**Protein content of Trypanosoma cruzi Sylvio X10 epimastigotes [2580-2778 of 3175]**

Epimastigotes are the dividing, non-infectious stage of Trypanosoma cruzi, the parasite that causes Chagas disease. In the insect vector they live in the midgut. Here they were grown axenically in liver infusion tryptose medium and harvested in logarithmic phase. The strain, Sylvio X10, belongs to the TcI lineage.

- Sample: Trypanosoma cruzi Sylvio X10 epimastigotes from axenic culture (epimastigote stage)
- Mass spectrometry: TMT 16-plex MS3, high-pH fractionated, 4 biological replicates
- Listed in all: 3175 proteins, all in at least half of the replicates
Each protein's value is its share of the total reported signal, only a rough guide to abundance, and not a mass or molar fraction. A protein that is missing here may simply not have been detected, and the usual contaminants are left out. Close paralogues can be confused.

| gene | description | abundance (ppm) |
| --- | --- | --- |
| Tc00.1047053510429.30 | Uncharacterized protein | 39 |
| TCDM_06362 | F5/8 type C domain-containing protein | 39 |
| C4B63_10g140 | Putative COPII coat assembly protein sec16 | 39 |
| C4B63_605g1 | Putative retrotransposon hot spot (RHS) protein | 39 |
| C4B63_528g5 | Uncharacterized protein | 39 |
| C4B63_605g4 | Putative retrotransposon hot spot (RHS) protein | 39 |
| TCDM_03199 | Guanine nucleotide-binding protein subunit beta-like protein | 39 |
| C3747_28g351 | Dynein heavy chain region D6 P-loop domain-containing protein | 39 |
| LSM8 | U6 snRNA-associated Sm-like protein LSm8 | 39 |
| C4B63_113g65 | very-long-chain (3R)-3-hydroxyacyl-CoA dehydratase | 39 |
| Tc00.1047053503891.30 | Phosphatidylinositol-4-phosphate 5-kinase, putative | 38 |
| ECC02_002715 | Charged multivesicular body protein 1a | 38 |
| C4B63_196g27 | Putative peroxisomal membrane protein 4 | 38 |
| MOQ_002083 | Uncharacterized protein | 38 |
| C3747_71g117 | Putative replication factor C, subunit 3 | 38 |
| MOQ_007141 | Regulator of chromosome condensation 1-like protein | 38 |
| C4B63_4g3069c | Cytochrome c oxidase assembly protein COX19 | 38 |
| C3747_60g123 | adenylate kinase | 38 |
| C3747_148g107 | Uncharacterized protein | 38 |
| TCDM_06491 | Fungal lipase-like domain-containing protein | 38 |
| TCDM_04514 | ethanolamine kinase | 38 |
| C4B63_58g137 | Thioesterase domain-containing protein | 38 |
| TCDM_06281 | Uncharacterized protein | 38 |
| TCDM_07957 | U3 small nucleolar RNA-associated protein 6 | 38 |
| TCDM_05815 | B30.2/SPRY domain-containing protein | 38 |
| C3747_329g19 | Choline/carnitine acyltransferase domain-containing protein | 38 |
| TCDM_02336 | Phosphatidic acid phosphatase | 38 |
| C4B63_6g487 | Uncharacterized protein | 38 |
| C4B63_70g67 | Putative NGG1 interacting factor 3 | 38 |
| Tc00.1047053511285.40 | Uncharacterized protein | 38 |
| C4B63_2g299 | Histidine phosphatase superfamily (Branch 1) | 38 |
| A0A024A3P0 | Putative RNA binding protein | 38 |
| C4B63_17g180 | RRM domain-containing protein | 38 |
| C4B63_16g317 | Putative oxidoreductase | 37 |
| TCDM_02993 | C3H1-type domain-containing protein | 37 |
| C4B63_41g81 | DUF866 domain-containing protein | 37 |
| C3747_60g73 | Uncharacterized protein | 37 |
| TCDM_06094 | Uncharacterized protein | 37 |
| TCDM_07380 | RanBP2-type domain-containing protein | 37 |
| Tc00.1047053504147.330 | Nucleoporin | 37 |
| TCDM_01191 | Serine/threonine protein kinase | 37 |
| C4B63_49g113 | F-box and WD40 domain containing protein | 37 |
| MOQ_000029 | Uncharacterized protein | 37 |
| Tc00.1047053510635.50 | Zinc-binding phosphatase, putative | 37 |
| C4B63_7g423 | Proteasome subunit beta | 37 |
| ECC02_006460 | RRM domain-containing protein | 37 |
| TCDM_01954 | Heat shock protein DNAJ | 37 |
| C4B63_40g99 | Conserved oligomeric Golgi complex subunit 2 | 37 |
| TCDM_13869 | MIF4G domain-containing protein | 37 |
| Tc00.1047053508965.70 | CSD domain-containing protein | 37 |
| C3747_21g57 | Uncharacterized protein | 37 |
| C4B63_2g740 | Replication factor A protein 3 | 37 |
| C4B63_56g151 | Uncharacterized protein | 37 |
| Tc00.1047053508257.150 | Small nuclear ribonucleoprotein Sm D3 | 37 |
| TCDM_02632 | MORN repeat-containing protein 5 | 37 |
| Tc00.1047053507129.10 | Actin 2, putative | 37 |
| C4B63_207g12 | Leucine-rich repeat protein (LRRP) | 37 |
| Tc00.1047053508851.200 | NUP-1 protein | 37 |
| C4B63_35g99 | Flagellar calcium-binding 24 kDa protein | 37 |
| C3747_137g71 | Serine/threonine-protein phosphatase | 37 |
| TCDM_02907 | Uncharacterized protein | 37 |
| C4B63_43g197 | Flagellum attachment zone protein 6 | 36 |
| C4B63_13g170 | Putative pumilio/PUF RNA binding protein 1 | 36 |
| C4B63_28g171 | Putative RNA-binding protein 38 | 36 |
| ECC02_007471 | Uncharacterized protein | 36 |
| TCDM_06750 | Phosphatidylserine synthase | 36 |
| C3747_11g502 | Transport protein particle (TRAPP) component | 36 |
| C4B63_14g159 | Immunodominant antigen | 36 |
| C4B63_2g536 | Putative diacylglycerol acyltransferase | 36 |
| C3747_7g337 | Protein kinase domain-containing protein | 36 |
| TCDM_02171 | Uncharacterized protein | 36 |
| TCDM_02883 | PSP1 C-terminal domain-containing protein | 36 |
| C4B63_6g573 | Leucine zipper transcription factor-like protein 1 | 36 |
| ECC02_004300 | Mitochondrial DNA polymerase I protein B | 36 |
| TCDM_04036 | Uncharacterized protein | 36 |
| TCDM_06202 | Fatty acyl CoA synthetase 2 | 36 |
| TCDM_03177 | Aldehyde dehydrogenase | 36 |
| Tc00.1047053508961.79 | 69 kDa paraflagellar rod protein, putative | 36 |
| C3747_89g71 | Putative peroxisomal targeting signal 2 receptor | 36 |
| C4B63_17g254 | Putative NAD+ synthase | 36 |
| Tc00.1047053506301.20 | Golgi reassembly stacking protein (GRASP homologue), putative | 36 |
| C3747_228g17 | Large ribosomal subunit protein eL34 | 36 |
| C4B63_7g396 | Uncharacterized protein | 36 |
| TCDM_02895 | B box-type domain-containing protein | 36 |
| TCDM_00071 | Uncharacterized protein | 36 |
| MOQ_007223 | Methylthioribose-1-phosphate isomerase | 36 |
| C4B63_184g38 | RNA polymerase II-associated protein 3 | 36 |
| Tc00.1047053504149.90 | Uncharacterized protein | 35 |
| C4B63_41g240 | Bromo domain-containing protein | 35 |
| C3747_21g194 | Putative exosome component CSL4 | 35 |
| C4B63_4g497 | GDP-mannose 4,6-dehydratase | 35 |
| Tc00.1047053505997.60 | Retrotransposon hot spot (RHS) protein, putative | 35 |
| C4B63_250g25 | Putative retrotransposon hot spot (RHS) protein | 35 |
| TCDM_08061 | Vacuolar protein sorting-associated protein 13 DH-like domain-containing protein | 35 |
| C3747_14g253 | Putative glycerol-3-phosphate acyltransferase | 35 |
| Tc00.1047053507517.50 | Uncharacterized protein | 35 |
| Tc00.1047053507641.50 | Mucin-associated surface protein (MASP) | 35 |
| TCDM_08477 | LMBR1-like membrane protein | 35 |
| C4B63_18g183 | Putative damage-specific DNA binding protein | 35 |
| TCDM_05870 | Plus3 domain-containing protein | 35 |
| ECC02_003585 | Cleavage and polyadenylation specificity factor subunit 2 | 35 |
| TCDM_08533 | Present in the outer mitochondrial membrane proteome 22 | 35 |
| C3747_7g306 | Putative dual specificity protein phosphatase | 35 |
| C3747_96g14 | Uncharacterized protein | 35 |
| C4B63_13g166 | Leucine carboxyl methyltransferase 1 | 35 |
| Tc00.1047053504153.360 | Succinyl-CoA:3-ketoacid-coenzyme A transferase | 35 |
| Tc00.1047053506337.150 | Uncharacterized protein | 35 |
| Tc00.1047053507771.50 | Glycerolphosphate mutase, putative | 34 |
| TCDM_01061 | Metal-binding domain-containing protein | 34 |
| C3747_68g151 | Putative chaperone DNAJ protein | 34 |
| TCDM_01110 | Protein phosphatase 2C | 34 |
| Tc00.1047053509717.30 | Exportin-1/Importin-beta-like domain-containing protein | 34 |
| ECC02_005304 | Transcription factor 25 | 34 |
| TCDM_07755 | DUF4200 domain-containing protein | 34 |
| TCDM_02039 | Uncharacterized protein | 34 |
| C3747_172g19 | MIF4G domain-containing protein | 34 |
| MOQ_000680 | glutamine--fructose-6-phosphate transaminase (isomerizing) | 34 |
| C4B63_81g98 | Uncharacterized protein | 34 |
| C3747_12g29 | Miltefosine transporter beta subunit | 34 |
| C3747_18g223 | Putative RNA-binding protein 29 | 34 |
| C4B63_80g25 | Putative ubiquitin hydrolase | 34 |
| C4B63_14g17 | Putative small G-protein | 34 |
| Tc00.1047053509573.40 | RanBP2-type domain-containing protein | 34 |
| TCDM_10533 | Pterin-4-alpha-carbinolamine dehydratase | 34 |
| C4B63_70g102 | Putative tubulin-tyrosine ligase-like protein | 34 |
| C4B63_58g58 | Leucine-rich repeat protein (LRRP) | 34 |
| TCDM_02935 | Phosphoribosylpyrophosphate synthetase | 34 |
| TCDM_09240 | Uncharacterized protein | 34 |
| C3747_73g445c | Succinate dehydrogenase cytochrome B subunit | 34 |
| C4B63_63g54 | protein-L-isoaspartate(D-aspartate) O-methyltransferase | 34 |
| Tc00.1047053509099.150 | Protein kinase, putative | 34 |
| C3747_172g69 | Putative GTP-binding protein | 34 |
| TCDM_08147 | BRO1 domain-containing protein | 34 |
| C3747_258g5 | Ankyrin repeat protein | 33 |
| TCDM_02834 | hydroxyacylglutathione hydrolase | 33 |
| TCDM_03084 | Inositol-1-monophosphatase | 33 |
| C4B63_39g340 | Putative replication factor C, subunit 4 | 33 |
| TCDM_05158 | Uncharacterized protein | 33 |
| Tc00.1047053405737.14 | Uncharacterized protein | 33 |
| ECC02_001381 | Cystathione gamma lyase | 33 |
| MOQ_010232 | Amidase domain-containing protein | 33 |
| TCDM_09604 | Pep3/Vps18/deep orange beta-propeller domain-containing protein | 33 |
| C4B63_94g79 | Putative retrotransposon hot spot protein (RHS,) | 33 |
| C4B63_46g86 | DUF155 domain-containing protein | 33 |
| TCDM_06144 | Uncharacterized protein | 33 |
| TCDM_08354 | EF-hand domain-containing protein | 33 |
| C4B63_72g80 | Putative cAMP-specific phosphodiesterase | 33 |
| Tc00.1047053511249.44 | Vacuolar transporter chaperone, putative | 33 |
| ECC02_005150 | Basal body protein | 33 |
| TCDM_09573 | Golgin-84 | 33 |
| C3747_69g187 | Putative dynein arm light chain | 33 |
| C4B63_70g101 | Uncharacterized protein | 33 |
| C4B63_84g81 | Putative Archaic translocase of outer membrane 11 kDa subunit | 33 |
| C4B63_63g15 | Ribosomal protein L1p/L10e family | 33 |
| Tc00.1047053409117.10 | Dynein light chain | 33 |
| C4B63_52g30 | Uncharacterized protein | 33 |
| C4B63_2g335 | Uncharacterized protein | 33 |
| TCDM_05706 | BRCT domain-containing protein | 33 |
| Tc00.1047053507023.280 | Adenylate kinase isoenzyme 6 homolog | 33 |
| C4B63_10g482 | DNA-directed RNA polymerase II subunit RPB4 | 33 |
| Tc00.1047053510491.20 | Dynein light chain, putative | 33 |
| C3747_29g206 | TPR protein | 33 |
| TCDM_02956 | Uncharacterized protein | 32 |
| ECC02_000638 | Transmembrane protein, conserved | 32 |
| Tc00.1047053510141.10 | Oxidoreductase, putative | 32 |
| TCDM_10749 | Retrotransposon hot spot (RHS) protein | 32 |
| TCDM_11208 | Uncharacterized protein | 32 |
| TCDM_09354 | DNA-directed RNA polymerase III subunit RPC3 | 32 |
| C3747_70g81 | Putative ADP-ribosylation factor-like 2, arl2 | 32 |
| TCDM_04711 | Uncharacterized protein | 32 |
| C3747_115g107 | Fibronectin type-III domain-containing protein | 32 |
| C4B63_19g186 | TATA-binding protein interacting (TIP20) domain-containing protein | 32 |
| TCDM_07348 | PRP1 splicing factor N-terminal domain-containing protein | 32 |
| C4B63_148g29 | Survival motor neuron Tudor domain-containing protein | 32 |
| Tc00.1047053506855.140 | Vesicule-associated membrane protein, putative | 32 |
| C4B63_18g312 | SET domain-containing protein | 32 |
| C4B63_42g51 | Putative mitochondrial oligo U binding protein TBRGG1 | 32 |
| C4B63_33g380 | Mucin-associated surface protein (MASP) | 32 |
| TCDM_08505 | Uncharacterized protein | 32 |
| TCDM_01736 | NadR/Ttd14 AAA domain-containing protein | 31 |
| TCDM_07527 | Cytochrome b5 heme-binding domain-containing protein | 31 |
| C3747_336g6 | Putative monoglyceride lipase | 31 |
| C4B63_2g54 | Pru domain-containing protein | 31 |
| TCDM_04832 | Cilia- and flagella-associated protein 300 | 31 |
| C4B63_63g53 | Uncharacterized protein | 31 |
| C4B63_272g24 | Putative retrotransposon hot spot (RHS) protein | 31 |
| C3747_41g272 | HOOK N-terminal domain-containing protein | 31 |
| C3747_37g100 | Putative glycosyl transferase-like protein | 31 |
| C4B63_6g256 | dihydrolipoyllysine-residue succinyltransferase | 31 |
| C4B63_4g87 | MORN repeat-containing protein 3 | 31 |
| TCDM_01477 | Ubiquitin hydrolase | 31 |
| TCDM_02764 | Glycosylphosphatidylinositol (GPI) anchor | 31 |
| ECC02_006710 | Alanine racemase C-terminal domain-containing protein | 31 |
| TCDM_08279 | Acid phosphatase | 31 |
| TCDM_01046 | Protein-serine/threonine kinase | 31 |
| C4B63_6g489 | Sas10 C-terminal domain-containing protein | 31 |
| C4B63_26g266 | Ubiquitin-like modifier-activating enzyme 5 | 31 |
| C4B63_38g158 | Polymerase nucleotidyl transferase domain-containing protein | 31 |
| MOQ_007276 | Septum formation inhibitor, Maf-like protein, putative | 31 |